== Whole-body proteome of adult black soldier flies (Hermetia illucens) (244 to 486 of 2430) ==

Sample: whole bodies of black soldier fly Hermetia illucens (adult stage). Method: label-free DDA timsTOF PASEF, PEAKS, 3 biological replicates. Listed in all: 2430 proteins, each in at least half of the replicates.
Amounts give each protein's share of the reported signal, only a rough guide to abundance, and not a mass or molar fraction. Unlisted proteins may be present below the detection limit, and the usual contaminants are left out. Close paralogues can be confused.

- thioredoxin domain-containing protein (XP_037910343.1) | 0.055%
- xaa-Pro dipeptidase (XP_037913844.1) | 0.055%
- integrin alpha-PS2 isoform X2 (XP_037918894.1) | 0.055%
- growth factor receptor-bound protein 2 (XP_037918607.1) | 0.055%
- unc-112-related protein (XP_037910365.1) | 0.054%
- hemoglobin F-I-like (XP_037920308.1) | 0.053%
- adenosine kinase isoform X2 (XP_037904785.1) | 0.053%
- uncharacterized protein LOC119655503 (XP_037917334.1) | 0.053%
- vanin-like protein 1 (XP_037904629.1) | 0.053%
- asparagine--tRNA ligase cytoplasmic (XP_037922869.1) | 0.052%
- acylpyruvase FAHD1 mitochondrial isoform X2 (XP_037922072.1) | 0.052%
- S-formylglutathione hydrolase (XP_037904102.1) | 0.051%
- histidine--tRNA ligase cytoplasmic isoform X2 (XP_037918972.1) | 0.051%
- ER membrane protein complex subunit 2-like (XP_037920649.1) | 0.051%
- actin-related protein 3 (XP_037905648.1) | 0.051%
- 1 2-dihydroxy-3-keto-5-methylthiopentene dioxygenase (XP_037907351.1) | 0.051%
- protein yellow-like (XP_037911730.1) | 0.051%
- thioredoxin-related transmembrane protein 1 (XP_037916419.1) | 0.05%
- tubulin alpha-8 chain-like (XP_037925012.1) | 0.05%
- guanine nucleotide-binding protein G(q) subunit alpha isoform X5 (XP_037926468.1) | 0.049%, detected in 2 of 3
- RNA-binding protein cabeza isoform X2 (XP_037913144.1) | 0.049%
- pyruvate dehydrogenase [acetyl-transferring]-phosphatase 1 mitochondrial (XP_037921794.1) | 0.049%
- 28S ribosomal protein S5 mitochondrial (XP_037918808.1) | 0.049%
- S-adenosylmethionine synthase isoform X2 (XP_037913592.1) | 0.049%, detected in 2 of 3
- flotillin-2 isoform X2 (XP_037917993.1) | 0.048%
- glutathione S-transferase 1-like (XP_037907277.1) | 0.048%
- muscle-specific protein 20-like (XP_037914037.1) | 0.047%
- FK506-binding protein 2 isoform X2 (XP_037919632.1) | 0.047%
- peroxiredoxin-1 (XP_037907102.1) | 0.046%
- multidrug resistance-associated protein 1 isoform X8 (XP_037921936.1) | 0.046%
- endocuticle structural glycoprotein ABD-5 (XP_037908644.1) | 0.046%
- unconventional myosin ID (XP_037909918.1) | 0.046%
- 'uridine 5''-monophosphate synthase (XP_037923595.1) | 0.045%
- uncharacterized protein LOC119650181 (XP_037908662.1) | 0.045%
- trans-1 2-dihydrobenzene-1 2-diol dehydrogenase-like (XP_037910785.1) | 0.045%
- uncharacterized protein LOC119646570 (XP_037902989.1) | 0.045%
- U-scoloptoxin(16)-Sm2a (XP_037916537.1) | 0.044%
- protein phosphatase 1B isoform X1 (XP_037913705.1) | 0.044%
- uncharacterized protein LOC119657636 (XP_037920569.1) | 0.044%
- dihydropyrimidinase isoform X1 (XP_037922616.1) | 0.043%
- indole-3-acetaldehyde oxidase-like (XP_037911103.1) | 0.043%
- hsc70-interacting protein 1-like (XP_037920678.1) | 0.043%
- larval cuticle protein F1-like (XP_037912616.1) | 0.043%
- protein C3orf33 (XP_037911236.1) | 0.043%
- translocator protein (XP_037921084.1) | 0.042%
- protein Mo25 (XP_037920150.1) | 0.042%
- vesicle-trafficking protein SEC22b isoform X1 (XP_037918525.1) | 0.042%, detected in 2 of 3
- spermatogenesis-associated protein 20 (XP_037919344.1) | 0.041%
- ras-related protein Rap1 (XP_037926088.1) | 0.041%
- uncharacterized protein LOC119658492 (XP_037921883.1) | 0.041%
- translocation protein SEC63 homolog (XP_037905713.1) | 0.04%
- clavesin-2-like (XP_037915962.1) | 0.04%
- glutathione S-transferase theta-3 (XP_037920708.1) | 0.04%
- glutaredoxin-related protein 5 mitochondrial (XP_037913890.1) | 0.039%
- uncharacterized protein ZK1073.1 isoform X5 (XP_037925018.1) | 0.039%
- uncharacterized protein LOC119659847 (XP_037924072.1) | 0.038%
- nitrilase and fragile histidine triad fusion protein NitFhit isoform X2 (XP_037925518.1) | 0.038%
- transmembrane emp24 domain-containing protein 2 (XP_037914971.1) | 0.038%
- dehydrogenase/reductase SDR family member 4-like (XP_037908139.1) | 0.037%
- alcohol dehydrogenase 1-like isoform X1 (XP_037915406.1) | 0.037%
- FACT complex subunit spt16 isoform X2 (XP_037906024.1) | 0.036%
- serine protease inhibitor 42Dd-like (XP_037906519.1) | 0.036%
- 2-hydroxyacyl-CoA lyase 1 (XP_037915639.1) | 0.036%
- protein mesh isoform X5 (XP_037921986.1) | 0.036%, detected in 2 of 3
- sodium- and chloride-dependent GABA transporter 1 (XP_037925398.1) | 0.035%
- uncharacterized protein LOC119652678 (XP_037912877.1) | 0.035%
- serine/threonine-protein phosphatase 5 (XP_037912550.1) | 0.035%
- 4-coumarate--CoA ligase 1 (XP_037910000.1) | 0.035%
- transmembrane 9 superfamily member 2 (XP_037910340.1) | 0.035%
- protein SET (XP_037925204.1) | 0.034%
- protein obstructor-E (XP_037913505.1) | 0.034%
- troponin C-akin-1 protein isoform X1 (XP_037903846.1) | 0.034%
- 1 5-anhydro-D-fructose reductase-like (XP_037907680.1) | 0.034%
- pentatricopeptide repeat-containing protein 2 mitochondrial-like (XP_037902421.1) | 0.033%
- von Willebrand factor A domain-containing protein 8 (XP_037919801.1) | 0.033%
- histone H1-like (XP_037916518.1) | 0.033%
- 39S ribosomal protein L47 mitochondrial (XP_037922454.1) | 0.033%
- thioredoxin domain-containing protein 5 homolog isoform X1 (XP_037919438.1) | 0.033%
- dmX-like protein 2 isoform X2 (XP_037926789.1) | 0.032%, detected in 2 of 3
- nose resistant to fluoxetine protein 6-like (XP_037919888.1) | 0.032%
- uncharacterized protein LOC119658961 (XP_037922762.1) | 0.032%
- 39S ribosomal protein L15 mitochondrial (XP_037905700.1) | 0.032%
- Krueppel homolog 2 (XP_037910592.1) | 0.032%
- ATP-binding cassette sub-family F member 2 (XP_037914192.1) | 0.032%
- malignant T-cell-amplified sequence 1 homolog (XP_037920395.1) | 0.032%
- glycine N-methyltransferase-like (XP_037923339.1) | 0.032%
- hexamerin-1.1-like (XP_037904992.1) | 0.032%
- opsin Rh1-like (XP_037922073.1) | 0.032%, detected in 2 of 3
- FUN14 domain-containing protein 2 isoform X1 (XP_037919303.1) | 0.032%
- 39S ribosomal protein L28 mitochondrial (XP_037926550.1) | 0.032%
- UDP-N-acetylhexosamine pyrophosphorylase (XP_037909807.1) | 0.031%
- nucleoprotein TPR isoform X3 (XP_037913910.1) | 0.031%
- glutamate--cysteine ligase isoform X2 (XP_037923124.1) | 0.031%
- glutamate decarboxylase (XP_037908959.1) | 0.031%
- AP-2 complex subunit mu (XP_037914129.1) | 0.031%
- molybdenum cofactor synthesis protein cinnamon (XP_037916920.1) | 0.031%
- ATP-dependent Clp protease ATP-binding subunit clpX-like mitochondrial (XP_037922968.1) | 0.03%
- prostaglandin E synthase 2 isoform X1 (XP_037906508.1) | 0.03%
- lysosome-associated membrane glycoprotein 1 (XP_037910884.1) | 0.03%
- uncharacterized protein YMR317W-like (XP_037924288.1) | 0.03%
- cold shock domain-containing protein CG9705 (XP_037905337.1) | 0.03%
- mitochondrial import inner membrane translocase subunit Tim21 (XP_037902589.1) | 0.03%
- protease inhibitor-like (XP_037922989.1) | 0.03%
- protein D2-like (XP_037910096.1) | 0.029%
- XP_037902735.1 | 0.029%
- histone H2A.V (XP_037919942.1) | 0.029%
- small glutamine-rich tetratricopeptide repeat-containing protein beta (XP_037925444.1) | 0.029%
- bifunctional methylenetetrahydrofolate dehydrogenase/cyclohydrolase mitochondrial isoform X2 (XP_037916938.1) | 0.028%, detected in 2 of 3
- coiled-coil and C2 domain-containing protein 1-like (XP_037915663.1) | 0.028%
- coiled-coil domain-containing protein 47 (XP_037925773.1) | 0.028%, detected in 2 of 3
- receptor expression-enhancing protein 5 isoform X1 (XP_037925261.1) | 0.028%
- probable ATP-dependent RNA helicase DDX43 (XP_037913749.1) | 0.028%
- sorting nexin lst-4 (XP_037905384.1) | 0.028%
- probable cytochrome P450 6a13 (XP_037909500.1) | 0.028%
- ADP-ribosylation factor GTPase-activating protein 3 (XP_037905753.1) | 0.028%
- cytochrome P450 4d1-like (XP_037922475.1) | 0.028%
- isochorismatase domain-containing protein 1-like (XP_037912086.1) | 0.028%
- minor histocompatibility antigen H13 (XP_037915824.1) | 0.027%
- uncharacterized protein LOC119654537 (XP_037915910.1) | 0.027%
- complexin isoform X2 (XP_037912631.1) | 0.027%
- F-box/LRR-repeat protein 7 isoform X2 (XP_037921592.1) | 0.027%, detected in 2 of 3
- L-xylulose reductase-like (XP_037902866.1) | 0.027%
- solute carrier family 12 member 4 isoform X3 (XP_037916917.1) | 0.027%
- 2-oxoglutarate dehydrogenase-like mitochondrial isoform X1 (XP_037906354.1) | 0.027%
- glutamic acid-rich protein (XP_037922202.1) | 0.027%
- probable trehalose-phosphate phosphatase 2 isoform X1 (XP_037902816.1) | 0.027%, detected in 2 of 3
- uncharacterized protein LOC119652079 (XP_037911945.1) | 0.027%
- uncharacterized protein LOC119655736 (XP_037917714.1) | 0.027%, detected in 2 of 3
- otefin-like isoform X2 (XP_037926447.1) | 0.027%
- pancreatic triacylglycerol lipase (XP_037921133.1) | 0.026%
- protein CTLA-2-beta-like (XP_037919946.1) | 0.026%
- diphosphomevalonate decarboxylase (XP_037921683.1) | 0.026%, detected in 2 of 3
- trypsin alpha-3-like (XP_037907352.1) | 0.026%
- probable cytochrome P450 4d14 (XP_037921088.1) | 0.026%
- glyoxylate reductase/hydroxypyruvate reductase-like (XP_037916139.1) | 0.026%
- titin-like (XP_037926818.1) | 0.025%
- cdc42 homolog (XP_037915904.1) | 0.025%
- 'probable pseudouridine-5''-phosphatase isoform X1 (XP_037922906.1) | 0.025%
- ATP-dependent RNA helicase p62-like isoform X1 (XP_037925928.1) | 0.025%
- ATP-dependent RNA helicase dbp2-like (XP_037925307.1) | 0.025%
- argininosuccinate lyase (XP_037913151.1) | 0.025%
- protein kinase C and casein kinase substrate in neurons protein 1 isoform X2 (XP_037904094.1) | 0.024%
- 39S ribosomal protein L3 mitochondrial (XP_037919527.1) | 0.024%
- uncharacterized protein LOC119661628 (XP_037926975.1) | 0.024%
- RNA polymerase II transcriptional coactivator (XP_037915912.1) | 0.024%
- uncharacterized protein LOC119661461 (XP_037926750.1) | 0.024%
- cullin-1 (XP_037923425.1) | 0.024%
- matrix metalloproteinase-2 isoform X3 (XP_037902451.1) | 0.023%
- trimethyllysine dioxygenase mitochondrial (XP_037906824.1) | 0.023%
- ubiquitin-conjugating enzyme E2 L3 (XP_037915943.1) | 0.023%
- hepatoma-derived growth factor-related protein 2-like (XP_037925298.1) | 0.023%
- protein lava lamp (XP_037920955.1) | 0.023%
- larval serum protein 1 gamma chain-like (XP_037905738.1) | 0.022%
- protein croquemort-like (XP_037912077.1) | 0.022%
- serine/arginine repetitive matrix protein 1 isoform X6 (XP_037925192.1) | 0.022%
- phosphatidate cytidylyltransferase photoreceptor-specific (XP_037905776.1) | 0.022%
- insulin-like growth factor-binding protein complex acid labile subunit (XP_037907390.1) | 0.021%
- NSFL1 cofactor p47 (XP_037902926.1) | 0.021%
- putative ferric-chelate reductase 1 homolog isoform X2 (XP_037920288.1) | 0.021%
- programmed cell death protein 6 (XP_037910707.1) | 0.021%
- uncharacterized protein LOC119646596 (XP_037903021.1) | 0.021%
- probable aconitate hydratase mitochondrial (XP_037906227.1) | 0.021%
- PRA1 family protein 2 (XP_037925988.1) | 0.021%
- proline-rich protein 4 (XP_037909881.1) | 0.02%
- LIM zinc-binding domain-containing Nebulette isoform X2 (XP_037905406.1) | 0.02%
- methylcrotonoyl-CoA carboxylase subunit alpha mitochondrial (XP_037924172.1) | 0.02%
- translocon-associated protein subunit gamma (XP_037913467.1) | 0.02%
- general odorant-binding protein 99b-like (XP_037916589.1) | 0.02%
- NECAP-like protein CG9132 (XP_037921894.1) | 0.02%
- serine/arginine-rich splicing factor 1A (XP_037905630.1) | 0.02%
- synaptobrevin-1 isoform X3 (XP_037903111.1) | 0.02%
- ubiquitin thioesterase otubain-like (XP_037921718.1) | 0.02%, detected in 2 of 3
- ethanolamine kinase (XP_037919097.1) | 0.02%
- protein unc-13 homolog 4B isoform X4 (XP_037921819.1) | 0.019%, detected in 2 of 3
- coiled-coil domain-containing protein 25 (XP_037915314.1) | 0.019%
- probable H/ACA ribonucleoprotein complex subunit 1 (XP_037926277.1) | 0.019%
- insulin-like growth factor 2 mRNA-binding protein 3 isoform X4 (XP_037916487.1) | 0.019%
- 39S ribosomal protein L51 mitochondrial (XP_037923273.1) | 0.019%
- alpha-N-acetylglucosaminidase (XP_037905996.1) | 0.019%
- lysophospholipase-like protein 1 (XP_037915743.1) | 0.019%
- SET domain-containing protein SmydA-8 (XP_037916093.1) | 0.019%
- polymerase delta-interacting protein 2 (XP_037924915.1) | 0.019%
- spermidine synthase-like (XP_037925129.1) | 0.018%
- guanine nucleotide-binding protein subunit gamma-e (XP_037910283.1) | 0.018%, detected in 2 of 3
- proprotein convertase subtilisin/kexin type 5-like (XP_037903754.1) | 0.018%, detected in 2 of 3
- protein jagunal (XP_037925021.1) | 0.018%
- thialysine N-epsilon-acetyltransferase isoform X1 (XP_037924082.1) | 0.018%
- putative ATPase N2B (XP_037927068.1) | 0.018%
- 6-phosphofructo-2-kinase/fructose-2 6-bisphosphatase isoform X2 (XP_037916236.1) | 0.018%, detected in 2 of 3
- ATP synthase subunit beta mitochondrial (XP_037925575.1) | 0.018%
- GDP-mannose 4 6 dehydratase (XP_037906141.1) | 0.018%
- neprilysin-4-like (XP_037918895.1) | 0.018%
- serine protease HTRA2 mitochondrial-like isoform X1 (XP_037909533.1) | 0.018%
- CTP synthase isoform X2 (XP_037906050.1) | 0.017%
- ecdysteroid-regulated 16 kDa protein isoform X3 (XP_037912554.1) | 0.017%
- '5''-nucleotidase domain-containing protein 1 (XP_037905814.1) | 0.017%
- dolichyl-diphosphooligosaccharide--protein glycosyltransferase subunit STT3A (XP_037919458.1) | 0.017%
- histidine triad nucleotide-binding protein 1-like (XP_037926249.1) | 0.017%, detected in 2 of 3
- atypical kinase COQ8B mitochondrial (XP_037917283.1) | 0.017%
- histone deacetylase 6 isoform X3 (XP_037919450.1) | 0.017%
- low-density lipoprotein receptor-related protein 1 isoform X2 (XP_037918718.1) | 0.017%
- synapsin (XP_037925253.1) | 0.017%
- nedd8-activating enzyme E1 catalytic subunit (XP_037905842.1) | 0.016%
- Golgi phosphoprotein 3 homolog sauron (XP_037917024.1) | 0.016%
- melanotransferrin (XP_037905524.1) | 0.016%
- actin-related protein 2/3 complex subunit 2 (XP_037909973.1) | 0.016%
- sphingosine-1-phosphate lyase (XP_037920178.1) | 0.016%
- paraplegin (XP_037927067.1) | 0.016%
- eukaryotic translation initiation factor 4B isoform X2 (XP_037922001.1) | 0.016%
- 28S ribosomal protein S31 mitochondrial (XP_037905566.1) | 0.016%
- immunoglobulin-binding protein 1 (XP_037911133.1) | 0.016%
- pyridoxal phosphate homeostasis protein (XP_037911078.1) | 0.016%
- uncharacterized protein LOC119648526 (XP_037906222.1) | 0.016%
- MICOS complex subunit Mic10-like isoform X2 (XP_037922614.1) | 0.016%
- charged multivesicular body protein 5 (XP_037908829.1) | 0.016%
- SUMO-activating enzyme subunit 2 (XP_037927131.1) | 0.016%
- ATP-binding cassette sub-family F member 3 (XP_037906887.1) | 0.015%
- endoplasmic reticulum metallopeptidase 1-like (XP_037920287.1) | 0.015%
- 28S ribosomal protein S2 mitochondrial (XP_037922889.1) | 0.015%
- proteasome inhibitor PI31 subunit isoform X3 (XP_037903638.1) | 0.015%
- developmentally-regulated GTP-binding protein 2 (XP_037924277.1) | 0.015%
- 'probable pseudouridine-5''-phosphatase isoform X2 (XP_037922907.1) | 0.015%
- hydroxymethylglutaryl-CoA lyase mitochondrial (XP_037912965.1) | 0.015%
- myosin regulatory light chain 2 (XP_037910557.1) | 0.015%
- mannose-6-phosphate isomerase (XP_037911287.1) | 0.015%
- ruvB-like helicase 2 (XP_037913219.1) | 0.015%
- glycerophosphocholine phosphodiesterase GPCPD1 isoform X1 (XP_037906612.1) | 0.015%
- hemocytin-like partial (XP_037906150.1) | 0.014%
- farnesol dehydrogenase-like (XP_037910776.1) | 0.014%
- manganese-transporting ATPase 13A1 (XP_037915908.1) | 0.014%, detected in 2 of 3
- ras-related protein Rab-38 isoform X3 (XP_037910124.1) | 0.014%, detected in 2 of 3
- 28S ribosomal protein S33 mitochondrial (XP_037923876.1) | 0.014%, detected in 2 of 3
- phosrestin-2-like (XP_037922398.1) | 0.014%
- calcium-transporting ATPase sarcoplasmic/endoplasmic reticulum type isoform X2 (XP_037908095.1) | 0.014%
- ATP-dependent RNA helicase p62-like (XP_037919602.1) | 0.014%
- neurogenic locus notch homolog protein 2-like (XP_037905140.1) | 0.014%, detected in 2 of 3
- protein RER1 isoform X1 (XP_037907820.1) | 0.013%, detected in 2 of 3
- succinate--hydroxymethylglutarate CoA-transferase (XP_037909295.1) | 0.013%
- guanine deaminase (XP_037910992.1) | 0.013%
- 39S ribosomal protein L19 mitochondrial (XP_037924477.1) | 0.013%, detected in 2 of 3
- omega-amidase NIT2 (XP_037918899.1) | 0.013%
- E3 UFM1-protein ligase 1 homolog (XP_037923365.1) | 0.013%
- crustapain-like (XP_037916428.1) | 0.013%